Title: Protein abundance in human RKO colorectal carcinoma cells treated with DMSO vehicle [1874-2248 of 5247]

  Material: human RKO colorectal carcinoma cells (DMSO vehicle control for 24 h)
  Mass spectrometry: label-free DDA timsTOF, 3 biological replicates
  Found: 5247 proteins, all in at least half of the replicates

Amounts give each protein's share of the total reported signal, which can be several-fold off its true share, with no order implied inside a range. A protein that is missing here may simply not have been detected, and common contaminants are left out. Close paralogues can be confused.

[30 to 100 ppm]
  ABCD3 [P28288]
  ABCF3 [Q9NUQ8]
  ABL1 [P00519]
  ABRAXAS2 [Q15018]
  ACAD8 [Q9UKU7]
  ACADS [P16219]
  ACAP2 [Q15057]
  ACAT2 [Q9BWD1]
  ACOT13 [Q9NPJ3]
  ACOX1 [Q15067]
  ADISSP [Q9GZN8]
  AIP [O00170]
  AK4 [P27144]
  AKAP12 [Q02952]
  ALDH5A1 [P51649]
  ALG5 [Q9Y673]
  ANKRD13A [Q8IZ07]
  ANKZF1 [Q9H8Y5]
  ANP32A [P39687]
  AP1G1 [O43747]
  AP2A2 [O94973]
  ARF5 [P84085]
  ARFGAP3 [Q9NP61]
  ARFGEF1 [Q9Y6D6]
  ARFIP1 [P53367]
  ARGLU1 [Q9NWB6]
  ARHGEF7 [Q14155]
  ARL8A [Q96BM9]
  ARMCX3 [Q9UH62]
  ARPC5 [O15511]
  ARRB2 [P32121]
  ATL2 [Q8NHH9]
  ATP2B1 [P20020]
  ATP2C1 [P98194]
  ATP5F1E [P56381]
  ATP5MK [Q96IX5]
  ATP6V1G1 [O75348]
  BAG5 [Q9UL15]
  BNIP1 [Q12981]
  BOLA2 [Q9H3K6]
  BPNT2 [Q9NX62]
  BPTF [Q12830]
  BRAT1 [Q6PJG6]
  BROX [Q5VW32]
  BTAF1 [O14981]
  BUB1B [O60566]
  BUD31 [P41223]
  CA13 [Q8N1Q1]
  CA2 [P00918]
  CAPNS1 [P04632]
  CASP3 [P42574]
  CCNB1 [P14635]
  CCNH [P51946]
  CDCP1 [Q9H5V8]
  CDK11B [P21127]
  CENPV [Q7Z7K6]
  CFL2 [Q9Y281]
  CHAF1A [Q13111]
  CHD1L [Q86WJ1]
  CHMP4B [Q9H444]
  CHMP5 [Q9NZZ3]
  CIP2A [Q8TCG1]
  CKAP2 [Q8WWK9]
  CLASP1 [Q7Z460]
  CMAS [Q8NFW8]
  CMBL [Q96DG6]
  CMPK1 [P30085]
  COA3 [Q9Y2R0]
  COPG2 [Q9UBF2]
  COPS5 [Q92905]
  COPS6 [Q7L5N1]
  COPS7B [Q9H9Q2]
  CORO1A [P31146]
  CPSF2 [Q9P2I0]
  CPSF3 [Q9UKF6]
  CSTF2 [P33240]
  CTR9 [Q6PD62]
  CTSZ [Q9UBR2]
  CUL5 [Q93034]
  DAP3 [P51398]
  DBR1 [Q9UK59]
  DBT [P11182]
  DCPS [Q96C86]
  DCTN3 [O75935]
  DDX41 [Q9UJV9]
  DFFA [O00273]
  DHFR [P00374]
  DHX33 [Q9H6R0]
  DHX36 [Q9H2U1]
  DHX37 [Q8IY37]
  DHX8 [Q14562]
  DLG1 [Q12959]
  DPP9 [Q86TI2]
  DUSP12 [Q9UNI6]
  ECD [O95905]
  EED [O75530]
  EEF1E1 [O43324]
  EIF2B3 [Q9NR50]
  EIF2D [P41214]
  EIF3J [O75822]
  EIF4G3 [O43432]
  ELL [P55199]
  ELP3 [Q9H9T3]
  EMC2 [Q15006]
  EMC7 [Q9NPA0]
  EPS15L1 [Q9UBC2]
  ERCC3 [P19447]
  ERLIN1 [O75477]
  ETHE1 [O95571]
  EXOC4 [Q96A65]
  EXOC7 [Q9UPT5]
  EXOSC9 [Q06265]
  EZH2 [Q15910]
  FAF1 [Q9UNN5]
  FAM3C [Q92520]
  FAM50A [Q14320]
  FAM91A1 [Q658Y4]
  FBXO22 [Q8NEZ5]
  FBXO30 [Q8TB52]
  FKBP11 [Q9NYL4]
  FKBP1A [P62942]
  GAK [O14976]
  GHITM [Q9H3K2]
  GIT2 [Q14161]
  GLG1 [Q92896]
  GLO1 [Q04760]
  GLRX [P35754]
  GNAI3 [P08754]
  GNL3L [Q9NVN8]
  GOLIM4 [O00461]
  GPAA1 [O43292]
  GRB2 [P62993]
  GRIPAP1 [Q4V328]
  GRWD1 [Q9BQ67]
  GSK3B [P49841]
  GSTM3 [P21266]
  HACL1 [Q9UJ83]
  HAUS6 [Q7Z4H7]
  HDGFL2 [Q7Z4V5]
  HINT1 [P49773]
  HIP1 [O00291]
  HIP1R [O75146]
  HSD17B11 [Q8NBQ5]
  HTT [P42858]
  IDE [P14735]
  IDH3G [P51553]
  IKBIP [Q70UQ0]
  ILVBL [A1L0T0]
  IMP3 [Q9NV31]
  INCENP [Q9NQS7]
  INF2 [Q27J81]
  INTS13 [Q9NVM9]
  IPO7 [O95373]
  IRF2BP2 [Q7Z5L9]
  IRF2BPL [Q9H1B7]
  ISG15 [P05161]
  IST1 [P53990]
  ITPRID2 [P28290]
  IVD [P26440]
  JMJD1C [Q15652]
  JUN [P05412]
  KATNB1 [Q9BVA0]
  KDM5C [P41229]
  KDSR [Q06136]
  KEAP1 [Q14145]
  KIF22 [Q14807]
  KIF3B [O15066]
  KIFBP [Q96EK5]
  KPNA3 [O00505]
  LAMB1 [P07942]
  LAMC1 [P11047]
  LAMP1 [P11279]
  LNPK [Q9C0E8]
  LONP2 [Q86WA8]
  LRSAM1 [Q6UWE0]
  LUC7L [Q9NQ29]
  LYPLA1 [O75608]
  LYRM7 [Q5U5X0]
  MAFG [O15525]
  MARK3 [P27448]
  MELK [Q14680]
  MESD [Q14696]
  MICALL1 [Q8N3F8]
  MIDEAS [Q6PJG2]
  MMS19 [Q96T76]
  MOB1B [Q7L9L4]
  MOB4 [Q9Y3A3]
  MPHOSPH8 [Q99549]
  MRM3 [Q9HC36]
  MRPL16 [Q9NX20]
  MRPL19 [P49406]
  MRPL22 [Q9NWU5]
  MRPL4 [Q9BYD3]
  MRPS11 [P82912]
  MRPS18A [Q9NVS2]
  MRPS18B [Q9Y676]
  MRPS23 [Q9Y3D9]
  MRPS28 [Q9Y2Q9]
  MRPS35 [P82673]
  MRPS5 [P82675]
  MTERF3 [Q96E29]
  MTPN [P58546]
  MYH14 [Q7Z406]
  MYL12B [O14950]
  NAA25 [Q14CX7]
  NAPA [P54920]
  NBN [O60934]
  NCAPD3 [P42695]
  NCOA5 [Q9HCD5]
  NDUFA10 [O95299]
  NDUFA13 [Q9P0J0]
  NDUFB4 [O95168]
  NDUFB9 [Q9Y6M9]
  NDUFS5 [O43920]
  NECAP1 [Q8NC96]
  NELFCD [Q8IXH7]
  NFXL1 [Q6ZNB6]
  NIPSNAP2 [O75323]
  NLE1 [Q9NVX2]
  NOB1 [Q9ULX3]
  NOL9 [Q5SY16]
  NOP10 [Q9NPE3]
  NOP53 [Q9NZM5]
  NUDCD3 [Q8IVD9]
  NUP85 [Q9BW27]
  OAS3 [Q9Y6K5]
  OSGEP [Q9NPF4]
  OTULIN [Q96BN8]
  OXSR1 [O95747]
  P4HA1 [P13674]
  PAK4 [O96013]
  PATL1 [Q86TB9]
  PAWR [Q96IZ0]
  PAXBP1 [Q9Y5B6]
  PBDC1 [Q9BVG4]
  PCMT1 [P22061]
  PCYT1A [P49585]
  PDCD4 [Q53EL6]
  PDPR [Q8NCN5]
  PDXDC1 [Q6P996]
  PDXK [O00764]
  PGP [A6NDG6]
  PHC2 [Q8IXK0]
  PIK3C3 [Q8NEB9]
  PIN1 [Q13526]
  PIP4K2A [P48426]
  PLIN2 [Q99541]
  PLXNB2 [O15031]
  PMM2 [O15305]
  POLA2 [Q14181]
  POLE [Q07864]
  POLR1G [O15446]
  POLR3C [Q9BUI4]
  PPAN [Q9NQ55]
  PPCS [Q9HAB8]
  PPFIBP1 [Q86W92]
  PPP2R5A [Q15172]
  PPP2R5E [Q16537]
  PQBP1 [O60828]
  PREB [Q9HCU5]
  PRKAR1A [P10644]
  PRKRA [O75569]
  PRP4K [Q13523]
  PRPSAP2 [O60256]
  PTER [Q96BW5]
  PUM3 [Q15397]
  QTRT1 [Q9BXR0]
  RAB21 [Q9UL25]
  RAB8A [P61006]
  RACGAP1 [Q9H0H5]
  RAD18 [Q9NS91]
  RALB [P11234]
  RBM12B [Q8IXT5]
  RBM5 [P52756]
  RCOR1 [Q9UKL0]
  RDH11 [Q8TC12]
  REXO2 [Q9Y3B8]
  RHEB [Q15382]
  RIOX2 [Q8IUF8]
  RNF2 [Q99496]
  RPL36A [P83881]
  RPRD1A [Q96P16]
  RPS6KA1 [Q15418]
  RRP15 [Q9Y3B9]
  RSU1 [Q15404]
  RTF2 [Q9BY42]
  RTN3 [O95197]
  SBNO1 [A3KN83]
  SCAF11 [Q99590]
  SDHB [P21912]
  SEC13 [P55735]
  SEH1L [Q96EE3]
  SEL1L [Q9UBV2]
  SENP3 [Q9H4L4]
  SEPTIN8 [Q92599]
  SERPINB8 [P50452]
  SERPINB9 [P50453]
  SETX [Q7Z333]
  SGPL1 [O95470]
  SH3BGRL3 [Q9H299]
  SH3GLB1 [Q9Y371]
  SHMT1 [P34896]
  SLC25A12 [O75746]
  SLC25A6 [P12236]
  SLC7A5 [Q01650]
  SLX9 [Q9NSI2]
  SMN1 [Q16637]
  SMPD4 [Q9NXE4]
  SMS [P52788]
  SNRPD1 [P62314]
  SNX12 [Q9UMY4]
  SPATS2 [Q86XZ4]
  SQSTM1 [Q13501]
  SRCAP [Q6ZRS2]
  SRPK2 [P78362]
  SSR3 [Q9UNL2]
  SSR4 [P51571]
  STIM1 [Q13586]
  STK24 [Q9Y6E0]
  STRN [O43815]
  STRN3 [Q13033]
  STUB1 [Q9UNE7]
  STX12 [Q86Y82]
  SUMO1 [P63165]
  SYNGR2 [O43760]
  TAP1 [Q03518]
  TBK1 [Q9UHD2]
  TCF20 [Q9UGU0]
  TDRD7 [Q8NHU6]
  TFCP2 [Q12800]
  TGOLN2 [O43493]
  THOC6 [Q86W42]
  TIMM44 [O43615]
  TMCO1 [Q9UM00]
  TMED9 [Q9BVK6]
  TMEM106B [Q9NUM4]
  TMEM165 [Q9HC07]
  TPM3 [P06753]
  TRIM33 [Q9UPN9]
  TRIP13 [Q15645]
  TRMT1 [Q9NXH9]
  TRMT1L [Q7Z2T5]
  TSNAX [Q99598]
  TTC12 [Q9H892]
  TTC4 [O95801]
  TTI2 [Q6NXR4]
  TUBGCP2 [Q9BSJ2]
  TYMS [P04818]
  U2AF1 [Q01081]
  UBA3 [Q8TBC4]
  UBAP2 [Q5T6F2]
  UBE2N [P61088]
  UBLCP1 [Q8WVY7]
  UCHL5 [Q9Y5K5]
  UQCRQ [O14949]
  URB2 [Q14146]
  USP24 [Q9UPU5]
  USP3 [Q9Y6I4]
  UTP23 [Q9BRU9]
  UTP4 [Q969X6]
  VBP1 [P61758]
  VPS13C [Q709C8]
  VPS4B [O75351]
  VTA1 [Q9NP79]
  WASL [O00401]
  WDR4 [P57081]
  WDR48 [Q8TAF3]
  WDR82 [Q6UXN9]
  ZC3H4 [Q9UPT8]
  ZC3HAV1L [Q96H79]
  ZHX1 [Q9UKY1]
  ZMPSTE24 [O75844]
  ZNF512 [Q96ME7]
  ZNF706 [Q9Y5V0]
  ZNF830 [Q96NB3]